# NUP62 (nucleoporin 62kDa), Equus caballus

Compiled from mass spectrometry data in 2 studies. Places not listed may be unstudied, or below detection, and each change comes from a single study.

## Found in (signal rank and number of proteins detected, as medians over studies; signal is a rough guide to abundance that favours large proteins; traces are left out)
myofibroblasts [rank 1800 of 3200 (1 study)]
right ventricle [rank 3000 of 4600 (1 study)]
right atrium [rank 3100 of 4800 (1 study)]